== Sulfate/thiosulfate import ATP-binding protein CysA (cysA) in Escherichia coli ==

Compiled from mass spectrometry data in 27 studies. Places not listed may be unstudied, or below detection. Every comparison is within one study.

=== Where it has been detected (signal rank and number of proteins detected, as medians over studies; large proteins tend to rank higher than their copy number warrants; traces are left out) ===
- cultured cells [rank 700 of 1800 (24 studies, middle half 500 to 980)]
- biofilm [rank 1700 of 2400 (1 study)]

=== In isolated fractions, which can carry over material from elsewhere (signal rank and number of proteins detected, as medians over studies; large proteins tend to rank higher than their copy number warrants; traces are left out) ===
- cultured cells, protein aggregates [rank 200 of 2400 (1 study)]
- cultured cells, insoluble fraction [rank 320 of 2100 (1 study)]

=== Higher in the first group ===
- Escherichia coli BW25113 cultures; CP4-57 prophage deletion vs wild type, mid-log in LB: 1.8x (n=3)
- Escherichia coli K-12 cells; editing-deficient IleRS vs wild-type IleRS, both with clpB deletion and valine added: 3x (n=4)
- Escherichia coli K-12 cells; editing-deficient IleRS vs wild-type IleRS, both with clpB deletion and norvaline added: 2.4x (n=4)
- Escherichia coli K-12 cells; valine added vs no addition, editing-deficient IleRS with clpB deletion: 2.8x (n=4)
- Escherichia coli K-12 cells; norvaline added vs no addition, editing-deficient IleRS with clpB deletion: 2.6x (n=4); this study has 2 more such comparisons
- Escherichia coli W3110 Δrha cells carrying a rhamnose-inducible expression vector, grown in LB; periplasmic hGH production (OmpA signal peptide) vs empty vector: 2.7x (n=3)

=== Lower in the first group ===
- Escherichia coli MG1655 cultures; ssrA deletion vs wild type, mid-log in LB: 2.1x (n=3)
- uropathogenic Escherichia coli CFT073 cells grown in MOPS glucose minimal medium; fur deletion vs wild type, anaerobic growth: 1.5x (n=3)
- uropathogenic Escherichia coli CFT073 cells grown in MOPS glucose minimal medium; fur ryhB double deletion vs wild type, anaerobic growth: 1.5x (n=3)
- Escherichia coli K-12 DH5α cells grown in M9LB medium; exponential phase vs lag phase: 2.1x (n=3)
- Escherichia coli ATCC 25922 cells grown in LB to early stationary phase; corramycin (0.125x MIC) vs DMSO: 5.4x (n=4)
- Escherichia coli BW25113 cells grown in M9 minimal medium; glucose plus casamino acids vs glucose only, wild type: 1.8x (n=3)
- Escherichia coli BW25113 cells grown in M9 minimal medium; glucose plus casamino acids vs glucose only, argR deletion: 5.5x (n=3)
- Escherichia coli cells grown in M9 minimal medium; strain LY177 vs strain BW25113, both in glucose: 2.4x (n=3)
- engineered E. coli strain MX203 cultures; 0.05 mM IPTG vs no IPTG, phaB plasmid: 1.9x (n=3)
- engineered E. coli strain MX203 cultures; 0.5 mM IPTG vs no IPTG, phaB plasmid: 1.9x (n=3)